# Arabidopsis thaliana VAR3 (Zinc finger protein VAR3, chloroplastic)

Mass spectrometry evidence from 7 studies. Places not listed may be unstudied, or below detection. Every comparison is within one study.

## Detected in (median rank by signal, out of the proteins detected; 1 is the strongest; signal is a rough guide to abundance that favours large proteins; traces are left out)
whole plant [rank 2100 of 8500 (2 studies, 1300 to 3000)]
seedling [rank 2300 of 6100 (4 studies, 1100 to 3100)]

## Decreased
leaves of 28-day-old Arabidopsis thaliana plants | pNHP1 line vs wild type | quantified only in Wild type (n=3)
leaves of 28-day-old Arabidopsis thaliana plants | pNHP2 line vs wild type | quantified only in Wild type (n=3)
Arabidopsis thaliana plants | nitrogen starvation vs control with nitrogen, in atg5 knockout | quantified only in atg5 control (n=4)